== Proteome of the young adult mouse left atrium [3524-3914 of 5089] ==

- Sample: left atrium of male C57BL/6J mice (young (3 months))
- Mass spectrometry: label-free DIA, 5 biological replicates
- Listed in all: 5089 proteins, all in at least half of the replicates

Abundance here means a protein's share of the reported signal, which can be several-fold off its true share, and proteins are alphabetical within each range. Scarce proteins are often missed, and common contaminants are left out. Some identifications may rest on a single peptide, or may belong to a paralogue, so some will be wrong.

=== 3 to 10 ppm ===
Acp2; Acsl5; Agap1; Akap8l; Akr1b7; Alcam; Aldh1a2; Alg11; Angel2; Ankzf1; Antxr2; Ap1m1; Ap1s1; Apoa4; Apod; App; Aqr.
Arap3; Arfgap1; Arhgap31; Arhgap32; Arhgap5; Arid1a; Arl6; Armc8; Armh3; Aspa; Atg9a; Atp1b2; Atp9a; Azgp1; B2m; Baz2b; Bche.
Bin1; Bnip2; Brd4; Bud31; C8b; C9; Calcrl; Camk1d; Casp8; Cbl; Ccdc22; Ccdc6; Ccdc9; Cd55; Cd5l; Cdc73; Cdkn2aip.
Celf2; Cend1; Cep170; Cmc4; Cnih4; Cobl; Cog1; Col2a1; Commd1; Coq8b; Creld2; Cryzl1; Csf1r; Csnk2a2; Csnk2b; Cstf3; Ctc1.
Ctr9; Ctsl; Cul4b; Cul7; Cyp2e1; Dbr1; Dcxr; Ddah1; Ddhd2; Ddx50; Deptor; Derpc; Dhrs13; Dhx29; Dido1; Dmac2; Dnaaf10.
Dnaaf5; Dnajb1; Dnajc5; Dnajc8; Dock9; Dpysl4; Dpysl5; Efemp2; Efnb3; Eif2b5; Elob; Elp1; Enpp1; Ensa; Erh; Esrrb; Evl.
Exosc4; Ext2; Fam185a; Fer; Fhod1; Fkbp15; Fmc1; Fndc3b; Fut11; Fzd7; Gabarapl2; Gak; Galnt1; Gga2; Gigyf2; Gipc1; Gmds.
Gpkow; Gpr108; Grsf1; Gspt2; Gstm6; Gtf2a2; Gtpbp4; Habp4; Hdac1; Hexim1; Hgfac; Hgsnat; Htra1; Ier3ip1; Ifi204; Igfbp5; Ikbip.
Ikbkb; Il16; Impact; IntS13; Ipo4; Irgm2; Irgq; Kifc3; Klc2; Krt18; Kti12; Larp7; Lemd3; Lifr; Llgl2; Lpcat1; Lrch1.
Lrsam1; Lsm14a; Lsm14b; Luc7l; Lyplal1; Lyve1; Mad1l1; Mad2l1; Map1a; Map3k5; Mapk8ip3; Mapkapk3; Mark1; Mbnl1; Mettl13; Mgat1; Mindy2.
Mon1a; Mospd2; Mprip; Mrgprf; Mrpl50; Mrps18c; Mrps6; Mrs2; mt-Nd2; Mtrf1; Myo6; Napg; Ncbp3; Ndufa4l2; Ndufb1; Nefm; Nelfb.
Nemp1; Nhlrc1; Nmnat1; Nnt; Nol3; Nudcd2; Nudt16l1; Nufip2; Nup160; Nup188; Nup54; Nxf1; Ociad2; Osbpl11; Otud4; Ig kappa chain V-II region 7S34.1 (P01630); P33monox.
P3h1; Pak1ip1; Pamr1; Pank1; Parn; Parp9; Patl1; Pck1; Pcmtd2; Pcnt; Pdcl; Pdzd8; Pex12; Pex14; Pfkfb1; Pgap1; Phf11.
Phlda3; Pik3r1; Pip4k2b; Pkn2; Plcg1; Plekha1; Plekho2; Plxna1; Ppfia3; Ppm1b; Ppp3cc; Ppp4r3a; Ppp6r2; Prkab1; Prmt5; Prorsd1; Prpf3.
Prpf38a; Psd3; Psmb1; Ptcd1; Pten; Ptgs1; Ptpn12; Ptpn9; Pum1; Pycard; Uncharacterized protein C1orf198 homolog (Q8C3W1); Glutaredoxin-like protein C5orf63 homolog (Q9CWB7); Qrich1; Rab27a; Rab27b; Rab4a; Rab6b.
Rab8b; Raf1; Rasa3; Rbm10; Rbm15; Rbm22; Reck; Reps1; Rgl2; Ripor1; Rnf31; Rnh1; Rpa2; Rprd1a; Rps26; Rrm1; Rsrc2.
RTRAF; S100a10; Samd4a; Sbf1; Scamp5; Scrib; Sec22a; Seh1l; Sel1l; Selenos; Sema4b; Sema7a; Septin5; Sergef; Serpind1; Sesn1; Sestd1.
Sfrp1; Shoc2; Sipa1; Slc25a19; Slc3a2; Sltm; Smad3; Smarcb1; Smoc1; Snrpd1; Spart; Spta1; Srpk2; Stambp; Stradb; Strn4; Stx18.
Stx2; Styxl2; Syne2; Syne3; Syp; Szrd1; Tarbp2; Tbc1d8b; Tbcd; Tbl1x; Tbx20; Tcaf2; Tcea3; Tdrd3; Tfip11; Thap11; Thbs4.
Tk2; Tmco1; Tmem106b; Tmem168; Tnip1; Tnpo3; Tom1l2; Top3b; Tor1aip1; Tpcn1; Traf6; Trim12a; Trim21; Trim7; Trip6; Tsc2; Tspan2.
Tspan3; Ttl; Tubb2b; Tubb3; Tubb4a; Tusc3; Txnip; Uap1l1; Ubac1; Ubap2; Ube2e1/Ube2e3/Ube2e2; Ube2o; Ube2z; Ube3b; Ube4a; Ube4b; Ubr1.
Ubr2; Ubxn6; Uevld; Ufsp2; Ulk3; Umps; Unc45a; Upf2; Upk1b; Upp1; Uqcc3; Usf1; Usf2; Usp2; Usp8; Vps26c; Vps33b.
Vps52; Vps53; Washc5; Wdr18; Wdr37; Wdr45b; Wdr91; Wipi2; Xpot; Xrcc5; Xrcc6; Yrdc; Ythdf3; Zdhhc17; Zfr; Zhx2; Znf326.